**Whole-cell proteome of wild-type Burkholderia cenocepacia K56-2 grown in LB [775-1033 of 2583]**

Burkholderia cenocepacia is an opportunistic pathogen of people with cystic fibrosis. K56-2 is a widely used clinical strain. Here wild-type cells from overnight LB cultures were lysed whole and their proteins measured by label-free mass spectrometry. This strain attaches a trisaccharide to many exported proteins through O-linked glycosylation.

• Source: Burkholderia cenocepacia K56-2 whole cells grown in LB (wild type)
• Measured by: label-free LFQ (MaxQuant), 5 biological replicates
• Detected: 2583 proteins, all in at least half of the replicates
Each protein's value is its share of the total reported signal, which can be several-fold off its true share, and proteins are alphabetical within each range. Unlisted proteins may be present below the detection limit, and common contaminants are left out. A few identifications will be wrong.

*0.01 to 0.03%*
Biotin carboxyl carrier protein of acetyl-CoA carboxylase (accB) [B4E5V0]; Acetyl-coenzyme A carboxylase carboxyl transferase subunit beta (accD) [B4EFK3]; Malate synthase (aceB) [B4ECR3]; Acetoin:2,6-dichlorophenolindophenol oxidoreductase beta subunit (acoB) [B4EAZ6]; Adenine deaminase (add) [B4EB89]; Anhydro-N-acetylmuramic acid kinase (anmK) [B4EET3]; Chorismate synthase (aroC) [B4E7H2]; 3-dehydroquinate dehydratase (aroQ) [B4E5U9]; NADH-dependent flavin oxidoreductase (BCAL0005) [B4E561]; Branched-chain amino acid ABC transporter periplasmic protein (BCAL0017) [B4E574]; Chromosome partitioning protein ParA (BCAL0026) [B4E583]; Flavoprotein WrbA (BCAL0202) [B4EEC8]; Deoxyguanosinetriphosphate triphosphohydrolase-like protein (BCAL0281) [B4E604]; ABC transporter ATP-binding membrane protein (BCAL0296) [B4E619]; Serine peptidase, subfamily S1B (BCAL0326) [B4E649]; Type VI secretion system protein TssK (BCAL0338) [B4E6R0]; Type VI secretion system protein TssA (BCAL0348) [B4E6S0]; Outer membrane protein (BCAL0349) [B4E6S1]; Metallo peptidase, subfamily M24B (BCAL0377) [B4E6V0]; Monooxygenase (BCAL0388) [B4E6W1]; Polyphosphate kinase (BCAL0486) [B4E7X8]; High-potential iron-sulfur protein (BCAL0542) [B4E8I5].
2-nitropropane dioxygenase (BCAL0626) [B4E949]; Short chain dehydrogenase (BCAL0670) [B4E9M0]; Membrane protein (BCAL0678) [B4E9M8]; Mce related protein (BCAL0699) [B4E9P9]; Methyl-accepting chemotaxis protein (BCAL0762) [B4EA87]; ABC transporter ATP-binding protein (BCAL0767) [B4EA92]; Lipid A deacylase (BCAL0788) [B4EAQ1]; Maleylacetoacetate isomerase (BCAL0792) [B4EAQ5]; Arabinose 5-phosphate isomerase (BCAL0818) [B4EAS9]; Oxidoreductase (BCAL0870) [B4EBC1]; Magnesium and cobalt efflux protein CorC (BCAL0907) [B4EBF8]; Periplasmic cytochrome c protein (BCAL0935) [B4EBW5]; Zinc finger CHCC-type domain-containing protein (BCAL0968) [B4EBZ8]; Ferredoxin (BCAL0971) [B4EAK7]; 2-ketogluconate reductase (BCAL0975) [B4EAK3]; Aetyltransferase (GNAT) family protein (BCAL1031) [B4ECJ3]; Radical SAM superfamily protein (BCAL1051) [B4ECL3]; thioredoxin-dependent peroxiredoxin (BCAL1070) [B4ED06]; NAD dependent epimerase/dehydratase family protein (BCAL1071) [B4ED07]; HTH OST-type domain-containing protein (BCAL1072) [B4ED08]; 3-hydroxyacyl-CoA dehydrogenase (BCAL1235) [B4EEH2]; Aldose 1-epimerase (BCAL1289) [B4E5H4].
Aldehyde dehydrogenase (BCAL1331) [B4E652]; Exported protein (BCAL1411) [B4E6X6]; Lipoprotein (BCAL1446) [B4E712]; DNA 3'-5' helicase (BCAL1449) [B4E715]; Endoribonuclease L-PSP family protein (BCAL1479) [B4E7I4]; Flp pilus type assembly protein (BCAL1530) [B4E826]; UPF0229 protein BCAL1664 (BCAL1664) [B4E8T7]; SpoVR like protein (BCAL1665) [B4E8T8]; Exported chitinase (BCAL1722) [B4E9C1]; 2-nitropropane dioxygenase (BCAL1830) [B4EAC9]; Exported protein (BCAL1849) [B4EAE8]; Phosphoserine phosphatase (BCAL1852) [B4EAF1]; Cystathionine beta-lyase (BCAL1853) [B4EAF2]; Membrane protein (BCAL1882) [B4EAW7]; Predicted 3'-5' exonuclease PolB-like domain-containing protein (BCAL1891) [B4EAX6]; Exported protein (BCAL1917) [B4EB03]; tRNA-modifying protein YgfZ (BCAL1966) [B4EBJ4]; Kinase (BCAL1998) [B4EBM5]; Penicillin-binding protein 1A (BCAL2021) [B4EC28]; Aminotransferase (BCAL2100) [B4ECP0]; Exported protein (BCAL2151) [B4ED74]; Hsp33 chaperonin (BCAL2176) [B4ED98].
Rhodanese domain-containing protein (BCAL2225) [B4EDV4]; Molybdopterin-binding protein (BCAL2226) [B4EDV5]; Exported protein (BCAL2229) [B4EDV8]; HutG protein (BCAL2240) [B4EDW9]; Biopolymer transport protein ExbB (BCAL2292) [B4EEN1]; Potassium channel subunit (BCAL2305) [B4EEP4]; Aminotransferase (BCAL2320) [B4EEQ8]; Glutathione S-transferase (BCAL2323) [B4EER1]; Carbonic anhydrase (BCAL2352) [B4E5N0]; TetR family regulatory protein (BCAL2367) [B4E5P5]; DUF469 family protein (BCAL2396) [B4E5S4]; Lipoprotein (BCAL2416) [B4E6E2]; Depolymerase/histone-like protein (BCAL2420) [B4E6E6]; Cytochrome C-related protein (BCAL2429) [B4E6F5]; Glyoxalase/bleomycin resistance protein/dioxygenase superfamily protein (BCAL2434) [B4E6G0]; Spermidine synthase (BCAL2437) [B4E6G3]; Aldehyde dehydrogenase (BCAL2623) [B4E8B7]; Iron-sulfur cluster carrier protein (BCAL2644) [B4E8D8]; Cell division protein ZapA (BCAL2667) [B4E8G0]; Dehydrogenase (BCAL2694) [B4E8W7]; NOL1/NOP2/Sun family protein (BCAL2721) [B4E8Z4]; Multicopper oxidase (BCAL2733) [B4E906].
Periplasmic solute-binding protein (BCAL2813) [B4E9Z7]; S-formylglutathione hydrolase (BCAL2816) [B4EA00]; Acylhydrolase (BCAL2834) [B4EA18]; phosphoglycolate phosphatase (BCAL2960) [B4EB50]; Lipoprotein (BCAL3166) [B4ECV7]; Oxidoreductase (BCAL3187) [B4ECX8]; DUF883 domain-containing protein (BCAL3193) [B4ECY4]; 2-amino-4-hydroxy-6-hydroxymethyldihydropteridine pyrophosphokinase (BCAL3265) [B4EDI1]; Deoxyguanosine kinase/deoxyadenosine kinase (BCAL3266) [B4EDI2]; DNA repair protein RecN (BCAL3277) [B4EDZ9]; Lipoprotein (BCAL3316) [B4EE37]; Glutathione S-transferase (BCAL3331) [B4EE52]; Ubiquinone biosynthesis-related protein (BCAL3333) [B4EES1]; OsmC-like protein (BCAL3349) [B4EET8]; Gluconokinase (BCAL3364) [B4EEV2]; Lipoprotein (BCAL3438) [B4E5W8]; site-specific DNA-methyltransferase (adenine-specific) (BCAL3494) [B4E6M4]; D-malate dehydrogenase (decarboxylating) (BCAM0016) [B4EG02]; Short-chain dehydrogenase (BCAM0140) [B4EH40]; Aminotransferase-class III (BCAM0190) [B4EHM2]; Phospholipid-binding protein (BCAM0280) [B4EI91]; Nitroreductase domain-containing protein (BCAM0285) [B4EI97].
Uncharacterized protein (BCAM0295) [B4EIA7]; RNA polymerase factor sigma-32 (BCAM0374) [B4EIW2]; FAD dependent oxidoreductase (BCAM0509) [B4EK11]; Major Facilitator Superfamily protein (BCAM0577) [B4EKM2]; Phosphonomutase (BCAM0587) [B4EL08]; Membrane protein (BCAM0689) [B4ELP0]; Aromatic oxygenase (BCAM0811) [B4EML3]; Dyd-type peroxidase family protein (BCAM0832) [B4EMN4]; Lyase (BCAM0964) [B4EFA9]; GntR family regulatory protein (BCAM0966) [B4EFB1]; 3-demethylubiquinone-9 3-methyltransferase (BCAM1014) [B4EFM2]; Phage DNA-binding protein (BCAM1053a) [B4EFR0]; DUF2891 domain-containing protein (BCAM1167) [B4EGS2]; Isoaspartyl peptidase (BCAM1291) [B4EHT1]; Glutathione import ATP-binding protein GsiA (BCAM1292) [B4EHT2]; DJ-1/PfpI family protein (BCAM1407) [B4EII3]; methylmalonate-semialdehyde dehydrogenase (CoA acylating) (BCAM1442) [B4EIZ7]; Ornithine cyclodeaminase (BCAM1485) [B4EJH6]; Dehydrogenase, molybdopterin binding subunit (BCAM1540) [B4EJN0]; Isocitrate lyase (BCAM1588) [B4EK51]; Exported protein (BCAM1726) [B4ELA4]; Exported glycoprotein (BCAM1737) [B4ELB5].
beta-lactamase (BCAM1779) [B4ELT9]; Transcription elongation factor (BCAM1928) [B4EMR1]; TonB-dependent siderophore receptor (BCAM2007) [B4EN53]; Carbohydrate-selective porin (BCAM2063) [B4EFD1]; Exported protein (BCAM2159) [B4EFV6]; Major surface protein 3 (BCAM2167) [B4EFW4]; Amino acid ABC transporter ATP-binding protein (BCAM2247) [B4EGH8]; MoaA/NifB/PqqE family protein (BCAM2739) [B4ELD7]; Exported protein (BCAM2755) [B4ELF4]; Dehydrogenase (BCAM2769) [B4ELG7]; Initiator Rep protein WH1 domain-containing protein (BCAS0001) [B3KYE5]; ParA protein (BCAS0003) [B4EQD1]; Activator of osmoprotectant transporter (BCAS0010) [B4EQD8]; Molybdenum transport protein (BCAS0013) [B4EQE1]; Exported protein (BCAS0147) [B4EPR4]; Endoribonuclease (BCAS0191) [B4EPV8]; Porin (BCAS0218) [B4EPY4]; Permease (BCAS0220) [B4EPY6]; UvrABC system protein A (BCAS0239) [B4EQ06]; Porin protein (BCAS0256) [B4EQ24]; Oxidoredutase (BCAS0727) [B4EPB5]; Metallo peptidase, family M20 unassigned (BCAS0735) [B4EPC3].
Putative pterin-4-alpha-carbinolamine dehydratase (BceJ2315_00090) [B4E566]; Nucleotide-binding protein BceJ2315_08000 (BceJ2315_08000) [B4EAS0]; Probable Fe(2+)-trafficking protein (BceJ2315_21940) [B4EDW1]; Ribonuclease G (cafA) [B4E5S3]; Two-component regulatory system, response regulator protein (cblR) [B4ELF5]; Chemotaxis protein CheA (cheA) [B4EE54]; Chemotaxis protein CheY (cheY) [B4EE60]; Cytidylate kinase (cmk) [B4EB41]; 3-demethoxyubiquinol 3-hydroxylase (coq7) [B4E6K2]; Iron-sulfur cluster assembly protein CyaY (cyaY) [B4E5Z6]; Peptide deformylase (def) [B4ECN5]; DNA polymerase III subunit alpha (dnaE) [B4E6D5]; DNA polymerase III subunit gamma/tau (dnaX) [B4EAY4]; Dipeptide ABC transporter ATP-binding protein (dppF) [B4E8J1]; EPZ87633.1; GTPase Era (era1) [B4EA47]; GTP cyclohydrolase 1 (folE) [B4EG41]; Ferric uptake regulation protein (fur) [B4EEW6]; lactoylglutathione lyase (gloA) [B4EBF0]; Glycine--tRNA ligase alpha subunit (glyQ) [B4EBF5]; Guanylate kinase (gmk) [B4EBP6]; Glutathione peroxidase (gpo) [B4ECP6].
Glutaredoxin (grxC) [B4EA66]; Glutathione synthetase (gshB) [B4EA58]; 3-hydroxybutyryl-CoA dehydrogenase (hbD) [B4EP01]; Protein HflC (hflC) [B4EAW1]; Protein HflK (hflK) [B4EAW2]; Histidinol-phosphate aminotransferase (hisC) [B4EAR0]; Phosphoribosyl-ATP pyrophosphatase (hisE) [B4E643]; Imidazole glycerol phosphate synthase subunit HisF (hisF) [B4E641]; ATP phosphoribosyltransferase (hisG) [B4E634]; Imidazole glycerol phosphate synthase subunit HisH (hisH) [B4E639]; D-beta-D-heptose 7-phosphate kinase (hldA) [B4EB35]; HPr kinase/phosphorylase (hprK) [B4EAS1]; ATP-dependent protease subunit HslV (hslV) [B4E7Z2]; Protease HtpX homolog (htpX) [B4E7W0]; Acetolactate synthase small subunit (ilvH) [B4E5N6]; Octaprenyl diphosphate synthase (ispB) [B4E5X3]; 4-diphosphocytidyl-2-C-methyl-D-erythritol kinase (ispE) [B4EAR4]; 2-C-methyl-D-erythritol 2,4-cyclodiphosphate synthase (ispF) [B4EC22]; 4-hydroxy-3-methylbut-2-enyl diphosphate reductase (ispH) [B4E8Y4]; Lipopolysaccharide assembly protein B (lapB) [B4EB37]; Signal peptidase I (lepB1) [B4EA49]; 2-isopropylmalate synthase (leuA) [B4EHL9].
Outer-membrane lipoprotein carrier protein (lolA) [B4EBR7]; LPS-assembly protein LptD (lptD) [B4EBE5]; LPS-assembly lipoprotein LptE (lptE) [B4EEW0]; Lipid-A-disaccharide synthase (lpxB) [B4ECL8]; Probable septum site-determining protein MinC (minC) [B4EBR1]; tRNA uridine 5-carboxymethylaminomethyl modification enzyme MnmG (mnmG) [B4E581]; Molybdopterin molybdenumtransferase (moeA3) [B4EB10]; Penicillin-binding protein 1A (mrcA) [B4E5Z7]; methylmalonate-semialdehyde dehydrogenase (CoA acylating) (msdA) [B4E705]; Sigma-E factor regulatory protein RseB 1 (mucB1) [B4EAH8]; UDP-N-acetylmuramoylalanine--D-glutamate ligase (murD) [B4E6J4]; UDP-N-acetylmuramoyl-L-alanyl-D-glutamate--2,6-diaminopimelate ligase (murE) [B4E6J7]; UDP-N-acetylglucosamine--N-acetylmuramyl-(pentapeptide) pyrophosphoryl-undecaprenol N-acetylglucosamine transferase (murG) [B4E6J2]; DNA mismatch repair protein MutL (mutL) [B4EDH2]; NADH dehydrogenase (ndh) [B4EN23]; Outer membrane protein assembly factor BamE (omlA) [B4EEW5]; phosphoribosylglycinamide formyltransferase 1 (orbF) [B4E999]; Dioxygenase (orbG) [B4E988]; Ornibactin biosynthesis protein (orbL) [B4E9A0]; Oxidative stress regulatory protein (oxyR) [B4EE22]; Phenylacetic acid degradation protein PaaI (paaI) [B4E7B6]; Pantothenate synthetase (panC) [B4E8E5].
Partition protein (pBCA001) [B3KYE6]; 6-phosphogluconolactonase (pgl) [B4EBS7]; Bifunctional chorismate mutase/prephenate dehydratase (pheA) [B4EB44]; NAD(P) transhydrogenase subunit alpha part 1 (pntAA) [B4EE48]; Spermidine/putrescine import ATP-binding protein PotA (potG) [B4EAC2]; Ribosomal protein L11 methyltransferase (prmA) [B4E5V2]; Glutamate 5-kinase (proB) [B4E5W9]; Pyrroline-5-carboxylate reductase (proC) [B4EE14]; Phosphatidylserine decarboxylase proenzyme (psd) [B4E5N4]; N5-carboxyaminoimidazole ribonucleotide mutase (purE) [B4EA21]; Aspartate carbamoyltransferase (pyrB) [B4EN51]; Dihydroorotate dehydrogenase (quinone) (pyrD) [B4E8N4]; NADPH-dependent 7-cyano-7-deazaguanine reductase (queF) [B4EBB9]; Riboflavin biosynthesis protein RibD (ribD) [B4EBT4]; Ribosome maturation factor RimP (rimP) [B4E7K9]; 23S rRNA (uracil(1939)-C(5))-methyltransferase RlmD (rlmD) [B4EAX4]; dTDP-glucose 4,6-dehydratase (rmlB) [B4ECS6]; dTDP-4-dehydrorhamnose reductase (rmlD) [B4ECS3]; Large ribosomal subunit protein bL34 (rpmH) [B4E7D2]; RNA polymerase sigma factor RpoS (rpoS) [B4EAX7]; L-serine dehydratase (sdaA) [B4EF24]; Protein-export membrane protein SecF (secF) [B4EE28].
Squalene--hopene cyclase (shc) [B4EM09]; Sec-independent protein translocase protein TatA (tatA) [B4E646]; Thymidylate synthase (thyA) [B4EAM0]; Tryptophan synthase alpha chain (trpA) [B4EFK2]; Tryptophan synthase beta chain (trpB) [B4EFK0]; Indole-3-glycerol phosphate synthase (trpC) [B4E7A7]; Probable protein kinase UbiB (ubiB) [B4EBC7]; Ubiquinone biosynthesis O-methyltransferase (ubiG) [B4EB49]; Uracil phosphoribosyltransferase (upp) [B4E5R5]; ATP-binding protein Uup (uup) [B4E6I2]; UvrABC system protein B (uvrB) [B4EEP1]; Glycosyltransferase (wbxF) [B4ECE8]; ABC transporter ATP-binding protein (wzt) [B4ECF0]; Xenobiotic reductase (xenA) [B4EII4]; Membrane protein insertase YidC (yidC) [B4E7D5]; Cell division protein ZapD (zapD) [B4E5X9]; Zinc metalloprotease ZmpB (zmpB) [B4EHF6].